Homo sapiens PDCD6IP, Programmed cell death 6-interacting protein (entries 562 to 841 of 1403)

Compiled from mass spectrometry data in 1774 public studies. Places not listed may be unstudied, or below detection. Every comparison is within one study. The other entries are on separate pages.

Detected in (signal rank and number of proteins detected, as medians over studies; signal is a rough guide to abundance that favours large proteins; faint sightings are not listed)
  OPM-2 cells — no. 770 of 8100 (1 study)
  colorectal tumor — no. 550 of 4000 (5 studies, 280 to 600)
  semen — no. 300 of 1300 (2 studies, 150 to 460)
  Caco-2 cells — no. 600 of 4900 (6 studies, 220 to 1300)
  HaCaT cells — no. 540 of 3900 (7 studies, 300 to 1100)
  B cells — no. 460 of 2900 (3 studies, 95 to 720)
  pancreatic ductal adenocarcinoma cells — no. 330 of 1400 (1 study)
  testicular peritubular cells — no. 440 of 2600 (2 studies, 260 to 610)
  SK-OV-3 cells — no. 570 of 4400 (4 studies, 390 to 760)
  SF188 cells — no. 460 of 2800 (1 study)
  liver metastasis — no. 730 of 7000 (1 study)
  blood — no. 270 of 950 (3 studies, 130 to 340)
  Ramos cells — no. 580 of 4500 (5 studies, 340 to 760)
  prefrontal cortex — no. 350 of 1600 (3 studies, 260 to 620)
  BJ fibroblasts — no. 440 of 2500 (1 study)
  distal colon — no. 350 of 1600 (1 study)
  CHLA-266 cells — no. 460 of 2700 (1 study)
  bronchoalveolar lavage fluid — no. 380 of 1800 (5 studies, 200 to 470)
  embryonic stem cells — no. 740 of 7100 (6 studies, 280 to 1000)
  pelvis bone marrow — no. 660 of 5500 (1 study)
  pancreatic stellate cells — no. 460 of 2600 (2 studies, 260 to 650)
  iPS cells — no. 520 of 3400 (5 studies, 310 to 850)
  OVSAHO cells — no. 630 of 5000 (1 study)
  HT-29 cells — no. 770 of 7500 (5 studies, 250 to 1000)
  Calu-3 cells — no. 770 of 7400 (2 studies, 610 to 920)
  esophageal epithelium — no. 450 of 2500 (1 study)
  iPSC-derived midbrain progenitor cells — no. 730 of 6700 (1 study)
  tubulointerstitium — no. 320 of 1300 (1 study)
  brainstem organoids — no. 490 of 3000 (1 study)
  786-O cells — no. 390 of 1900 (2 studies, 370 to 410)
  NCI-H2030 cells — no. 720 of 6500 (2 studies, 710 to 730)
  glioblastoma — no. 530 of 3400 (8 studies, middle half 340 to 710)
  OVCAR-8 cells — no. 700 of 6000 (3 studies, 180 to 1000)
  thoracic aorta — no. 750 of 6800 (1 study)
  monocyte-derived mature dendritic cells — no. 560 of 3900 (1 study)
  RPMI-8226 cells — no. 630 of 4900 (3 studies, 150 to 890)
  A431/CCKBR cells — no. 540 of 3500 (1 study)
  metastatic tumor — no. 420 of 2100 (1 study)
  umbilical vein endothelial cells — no. 590 of 4100 (6 studies, 290 to 1100)
  WPMY-1 cells — no. 510 of 3100 (1 study)
  hepatocyte spheroids — no. 520 of 3200 (3 studies, 460 to 960)
  HT-1080 cells — no. 660 of 5000 (5 studies, 190 to 850)
  endometrial stromal cells — no. 330 of 1300 (1 study)
  UPMD2 cells — no. 520 of 3200 (1 study)
  peripheral blood AML blasts — no. 690 of 5500 (1 study)
  jejunal mucosa — no. 740 of 6400 (1 study)
  kidney — no. 520 of 3100 (8 studies, middle half 430 to 610)
  HFF-1 cells (Homo sapiens with Monkeypox virus) — no. 510 of 3000 (1 study)
  umbilical artery — no. 210 of 500 (1 study)
  granulosa cells — no. 590 of 4000 (4 studies, 330 to 890)
  LUHMES cells — no. 640 of 4700 (2 studies, 460 to 820)
  ES-2 cells — no. 650 of 4800 (1 study)
  trophectoderm-like cells — no. 870 of 8600 (1 study)
  fibroblasts (Homo sapiens with Human betaherpesvirus 5) — no. 780 of 6900 (1 study)
  EGI-1 cells — no. 720 of 5800 (1 study)
  Caki-1 cells — no. 500 of 2800 (2 studies, 490 to 510)
  ChiPS4 cells — no. 590 of 3900 (1 study)
  OE33 cells — no. 640 of 4600 (2 studies, 600 to 680)
  temporal cortex — no. 660 of 4800 (2 studies, 540 to 780)
  HCC38 cells — no. 300 of 960 (1 study)
  visceral adipose tissue — no. 450 of 2300 (3 studies, 350 to 700)
  AML cells — no. 740 of 6000 (3 studies, 600 to 930)
  monocyte-derived mature dendritic cells (Homo sapiens with Human alphaherpesvirus 1) — no. 600 of 3900 (1 study)
  urine — no. 320 of 1100 (11 studies, middle half 240 to 490)
  adrenal gland — no. 760 of 6300 (3 studies, 750 to 870)
  cerebral organoids — no. 700 of 5400 (9 studies, middle half 610 to 980)
  MelJuSo cells — no. 680 of 5000 (2 studies, 340 to 1000)
  skull — no. 630 of 4200 (2 studies, 550 to 710)
  jejunal enteroids — no. 790 of 6700 (1 study)
  WaGa cells (Homo sapiens with Merkel cell polyomavirus) — no. 620 of 4200 (1 study)
  gingival crevicular fluid — no. 290 of 880 (1 study)
  QH cells — no. 580 of 3500 (1 study)
  cerebellar cortex — no. 380 of 1500 (1 study)
  CFPAC-1 cells — no. 450 of 2200 (2 studies, 440 to 470)
  glioma stem cells — no. 820 of 7000 (3 studies, 760 to 5000)
  lymph node — no. 440 of 2000 (1 study)
  ACH-3P cells — no. 500 of 2600 (1 study)
  sputum — no. 420 of 1800 (3 studies, 210 to 430)
  umbilical cord blood — no. 460 of 2200 (1 study)
  monocyte-derived macrophages — no. 610 of 3900 (10 studies, middle half 260 to 790)
  iPSC-derived cardiac cells — no. 810 of 6800 (1 study)
  vertebra bone marrow — no. 720 of 5400 (1 study)
  HEK293T cells (Homo sapiens with Human immunodeficiency virus 2) — no. 280 of 820 (1 study)
  cartilage — no. 250 of 620 (1 study)
  epidermal keratinocytes — no. 540 of 2900 (3 studies, 320 to 620)
  92-1 cells — no. 540 of 2900 (1 study)
  NCI-H292 cells — no. 440 of 2000 (1 study)
  dermis — no. 470 of 2300 (3 studies, 320 to 780)
  paraganglioma — no. 580 of 3500 (1 study)
  lung airway cells — no. 380 of 1500 (1 study)
  thyroid gland — no. 630 of 4000 (3 studies, 390 to 680)
  frontal cortex — no. 600 of 3500 (6 studies, 330 to 810)
  alveoli — no. 380 of 1400 (1 study)
  AC16 cells — no. 810 of 6500 (2 studies, 720 to 900)
  fibroblastic foci — no. 450 of 2000 (2 studies, 320 to 590)
  pluripotent stem cell-derived neurons — no. 650 of 4100 (1 study)
  cardiac fibroblasts — no. 580 of 3200 (2 studies, 280 to 870)
  MOLM-13 cells — no. 710 of 4800 (4 studies, 290 to 860)
  Caki-2 cells — no. 470 of 2100 (2 studies, 370 to 570)
  intestine — no. 500 of 2400 (2 studies, 300 to 700)
  RT-112 cells — no. 520 of 2600 (2 studies, 170 to 870)
  SK-MEL-239 cells — no. 700 of 4700 (1 study)
  iPSC-derived podocytes — no. 600 of 3400 (1 study)
  HPDE cells — no. 520 of 2500 (1 study)
  nucleus pulposus — no. 300 of 830 (1 study)
  mammary gland — no. 320 of 950 (1 study)
  adrenal medulla — no. 520 of 2400 (1 study)
  BEAS-2B cells — no. 520 of 2500 (3 studies, 270 to 570)
  RCC4 cells — no. 830 of 6300 (1 study)
  subcutaneous adipose tissue — no. 580 of 3100 (4 studies, 350 to 940)
  LN-18 cells — no. 500 of 2300 (1 study)
  SiHa cells — no. 400 of 1400 (1 study)
  outer annulus fibrosus — no. 410 of 1500 (1 study)
  HSB-2 cells — no. 610 of 3300 (1 study)
  heart left ventricle — no. 590 of 3100 (5 studies, 220 to 1300)
  SK-HEP-1 cells — no. 640 of 3600 (1 study)
  primary hepatocytes — no. 750 of 4900 (3 studies, 390 to 900)
  bone marrow mesenchymal progenitor cells — no. 630 of 3500 (1 study)
  cervix — no. 230 of 460 (1 study)
  stratum corneum — no. 640 of 3500 (1 study)
  HSMM-C3 cells — no. 690 of 4100 (1 study)
  inner annulus fibrosus — no. 340 of 970 (1 study)
  IGROV1 cells — no. 780 of 5200 (1 study)
  Huh7 cells (Homo sapiens with Zika virus) — no. 460 of 1800 (1 study)
  PL45 cells — no. 540 of 2500 (1 study)
  C-33 A cells — no. 400 of 1400 (1 study)
  motor cortex — no. 600 of 3000 (1 study)
  H1688 cells — no. 510 of 2200 (1 study)
  neural progenitor cells — no. 830 of 5700 (5 studies, 300 to 980)
  right ventricle myocardium — no. 560 of 2600 (1 study)
  A375R cells — no. 820 of 5600 (1 study)
  monocyte-derived mature dendritic cells (Homo sapiens with Human alphaherpesvirus 2) — no. 680 of 3900 (1 study)
  tonsil — no. 660 of 3600 (2 studies, 620 to 700)
  RD cells — no. 970 of 7700 (2 studies, 860 to 1100)
  parietal cortex — no. 670 of 3700 (1 study)
  H441 cells — no. 960 of 7600 (3 studies, 780 to 1200)
  left ventricle — no. 790 of 5000 (5 studies, 370 to 890)
  colon cancer cells — no. 870 of 6100 (1 study)
  iPSC-derived astrocytes — no. 920 of 6800 (4 studies, 730 to 1500)
  A431 cells — no. 880 of 6200 (4 studies, 630 to 2300)
  SCaBER cells — no. 830 of 5400 (1 study)
  anus — no. 570 of 2600 (1 study)
  H292 cells — no. 460 of 1700 (1 study)
  CD8+ T cells — no. 550 of 2400 (4 studies, 380 to 790)
  tumor-associated macrophages — no. 770 of 4700 (2 studies, 350 to 1200)
  decidua — no. 500 of 1900 (1 study)
  neuroblastoma cells — no. 590 of 2700 (2 studies, 550 to 630)
  femoral artery — no. 690 of 3600 (1 study)
  breast lobules — no. 340 of 900 (1 study)
  PANC-1 and stellate cell co-culture — no. 540 of 2200 (1 study)
  JHOC-5 cells — no. 950 of 6900 (2 studies, 850 to 1100)
  nasal secretions — no. 430 of 1400 (1 study)
  hESC-derived organoids — no. 980 of 7200 (1 study)
  occipital cortex — no. 710 of 3800 (1 study)
  metastatic pancreatic ductal adenocarcinoma tumor — no. 960 of 7000 (1 study)
  WM-266-4 cells — no. 570 of 2500 (1 study)
  sensorimotor cortex — no. 660 of 3200 (1 study)
  thrombus — no. 490 of 1800 (2 studies, 290 to 680)
  saliva — no. 320 of 770 (11 studies, middle half 220 to 340)
  mature monocyte-derived dendritic cells (Homo sapiens with human herpesvirus 2) — no. 720 of 3800 (1 study)
  Huh7 cells (Homo sapiens with Poliovirus) — no. 490 of 1800 (1 study)
  KYSE-270 cells — no. 1100 of 8300 (1 study)
  SUIT-2.028 cells — no. 490 of 1700 (1 study)
  prostate tumor xenograft — no. 450 of 1500 (1 study)
  MDA-MB-415 cells — no. 750 of 4000 (1 study)
  iPSC-derived neurons — no. 970 of 6800 (6 studies, 400 to 1200)
  ovary — no. 710 of 3600 (2 studies, 620 to 800)
  HMy2.C1R cells — no. 1000 of 7700 (1 study)
  VL-17A cells — no. 920 of 6100 (1 study)
  AMO-1 cells — no. 740 of 3900 (2 studies, 440 to 1000)
  OVCAR-3 cells — no. 1000 of 7300 (3 studies, 540 to 1400)
  mural thrombus — no. 500 of 1700 (1 study)
  bone marrow — no. 740 of 3800 (2 studies, 720 to 760)
  LP-1 cells — no. 1100 of 8100 (1 study)
  placenta — no. 480 of 1600 (3 studies, 420 to 910)
  skin tumor — no. 980 of 6500 (1 study)
  HepG2 cells — no. 940 of 6000 (20 studies, middle half 680 to 1200)
  LN-229 cells — no. 540 of 2000 (2 studies, 360 to 720)
  infected red blood cells (Plasmodium falciparum with Homo sapiens) — no. 530 of 1900 (1 study)
  3D intestinal model (Homo sapiens with Entamoeba histolytica) — no. 430 of 1200 (1 study)
  HGEK-16 gingival keratinocytes — no. 680 of 3100 (1 study)
  HGEK-16 gingival keratinocytes (Homo sapiens with Aggregatibacter aphrophilus) — no. 700 of 3300 (1 study)
  sonicate fluid — no. 530 of 1900 (2 studies, 440 to 620)
  KURAMOCHI cells — no. 880 of 5100 (1 study)
  occipital artery — no. 800 of 4200 (1 study)
  meninges — no. 690 of 3100 (1 study)
  liver — no. 840 of 4700 (21 studies, middle half 590 to 1100)
  PeTa cells — no. 750 of 3700 (1 study)
  aortic valve — no. 770 of 3800 (1 study)
  gastric tumor tissue immune cells — no. 500 of 1600 (1 study)
  LGG275 astrocytoma cells — no. 910 of 5300 (1 study)
  C3A cells — no. 730 of 3400 (1 study)
  adipose-derived stem cells — no. 690 of 3100 (1 study)
  myotubes — no. 630 of 2500 (3 studies, 360 to 1100)
  gastric tumor tissue — no. 490 of 1500 (1 study)
  CD8+ CAR-T cells — no. 1000 of 6400 (1 study)
  cultured adipocytes — no. 980 of 6000 (1 study)
  HMC3 cells — no. 1100 of 8100 (2 studies, 800 to 1500)
  middle temporal gyrus — no. 730 of 3200 (1 study)
  myocardium — no. 680 of 2800 (1 study)
  HD-MB03 cells — no. 840 of 4300 (2 studies, 700 to 980)
  iPSC-derived cortical neurons — no. 950 of 5500 (2 studies, 700 to 1200)
  amnion — no. 590 of 2100 (1 study)
  KM12 cells — no. 950 of 5500 (2 studies, 120 to 1800)
  bile duct — no. 870 of 4600 (1 study)
  SU.86.86 cells — no. 1100 of 7900 (1 study)
  head and neck squamous cell carcinoma tumor — no. 1200 of 9200 (1 study)
  temporal lobe — no. 800 of 3800 (1 study)
  SK-N-BE(2) cells (Homo sapiens with Human alphaherpesvirus 3) — no. 980 of 5600 (1 study)
  brain — no. 870 of 4500 (4 studies, 460 to 1900)
  muscle-tendon tissue — no. 720 of 3000 (1 study)
  alveolar type 2 epithelial cells — no. 670 of 2600 (1 study)
  kidney organoids — no. 820 of 3800 (2 studies, 780 to 850)
  temporal artery — no. 860 of 4200 (1 study)
  MUTZ-3 cells — no. 860 of 4200 (1 study)
  MEG-01 cells — no. 1100 of 7300 (2 studies, 1100 to 1200)
  kidney stone — no. 270 of 400 (1 study)
  pheochromocytoma cells — no. 810 of 3600 (1 study)
  HGEK-16 gingival keratinocytes (Homo sapiens with Aggregatibacter aphrophilus with Aggregatibacter actinomycetemcomitans) — no. 770 of 3300 (1 study)
  Purkinje cells — no. 780 of 3400 (1 study)
  amniotic fluid cells — no. 560 of 1800 (3 studies, 440 to 920)
  iPSC-derived endothelial cells — no. 1100 of 6700 (1 study)
  lung alveoli — no. 560 of 1700 (1 study)
  HPB-ALL cells — no. 770 of 3200 (1 study)
  neural stem cells — no. 1200 of 8400 (2 studies, 750 to 1700)
  brain organoids (Homo sapiens with Oropouche virus) — no. 990 of 5200 (1 study)
  drain fluid — no. 530 of 1500 (1 study)
  MDA-MB-435 cells — no. 620 of 2000 (1 study)
  hippocampal graft (Homo sapiens with Mus musculus) — no. 1200 of 7600 (1 study)
  hepatocytes — no. 830 of 3500 (7 studies, 450 to 1200)
  surgical drain fluid — no. 570 of 1700 (1 study)
  NCI-H23 cells — no. 1000 of 5400 (2 studies, 850 to 1200)
  thyroid — no. 620 of 1900 (3 studies, 380 to 900)
  C1R cells — no. 660 of 2200 (1 study)
  sperm — no. 710 of 2600 (9 studies, middle half 420 to 960)
  substantia nigra — no. 800 of 3200 (4 studies, 420 to 850)
  arterial media — no. 360 of 670 (1 study)
  interventricular septum — no. 1000 of 5400 (1 study)
  inner limiting membrane — no. 370 of 670 (1 study)
  stem cell-derived islets — no. 980 of 4700 (1 study)
  PEO1 cells — no. 1100 of 6300 (1 study)
  SW1710 cells — no. 720 of 2500 (1 study)
  bile — no. 650 of 2000 (2 studies, 510 to 780)
  NP/inner annulus fibrosus — no. 460 of 990 (1 study)
  intrahepatic cholangiocarcinoma cell lines — no. 750 of 2700 (1 study)
  iPSC-derived dopaminergic neurons — no. 1400 of 8800 (1 study)
  Huh7 cells (Homo sapiens with Dengue virus) — no. 620 of 1800 (1 study)
  gastric tumor stroma — no. 580 of 1500 (1 study)
  circulating osteoprogenitor cells — no. 780 of 2900 (1 study)
  medulla oblongata — no. 790 of 2900 (1 study)
  OMM2.5 cells — no. 850 of 3400 (1 study)
  gingiva — no. 560 of 1400 (1 study)
  epithelial cells — no. 780 of 2900 (1 study)
  HCC827 cells — no. 990 of 4500 (2 studies, 180 to 1800)
  MO3.13 cells — no. 630 of 1800 (4 studies, 53 to 940)
  N/TERT-1 keratinocytes — no. 1200 of 6900 (1 study)
  cardiac organoids — no. 1100 of 5200 (2 studies)
  T24 cells — no. 810 of 3000 (3 studies, 280 to 1100)
  melanoma tumor — no. 770 of 2700 (1 study)
  EBC-1 cells — no. 1000 of 5000 (2 studies, 690 to 1400)
  small intestine epithelium — no. 440 of 890 (1 study)
  blastocyst — no. 1100 of 5800 (1 study)
  seminal plasma — no. 420 of 780 (1 study)
  oral squamous cell carcinoma tissue — no. 620 of 1700 (1 study)
  OMM2.3 cells — no. 870 of 3300 (1 study)
  HGEK-16 gingival keratinocytes (Homo sapiens with Aggregatibacter actinomycetemcomitans) — no. 880 of 3300 (1 study)
  brainstem — no. 960 of 4000 (1 study)
  skeletal muscle fibers — no. 710 of 2200 (7 studies, 110 to 2100)
  OV231 cells — no. 1300 of 7200 (1 study)
  Huh7 xenograft tumor (Homo sapiens with Mus musculus) — no. 1000 of 4400 (1 study)
  iPSC-derived cardiomyocytes — no. 1000 of 4600 (8 studies, middle half 530 to 1300)
  olfactory bulb — no. 850 of 3000 (2 studies, 400 to 1300)
  CaOV3 cells — no. 1100 of 5000 (1 study)
  RH36 cells — no. 1000 of 4300 (1 study)
  carotid artery — no. 720 of 2200 (1 study)
  uterosacral ligament — no. 460 of 870 (1 study)
  choroid plexus organoids — no. 1200 of 6300 (1 study)
  dentate gyrus — no. 1100 of 4900 (1 study)
  white matter — no. 710 of 2000 (6 studies, 340 to 920)
  ReN-derived astrocytes — no. 770 of 2300 (1 study)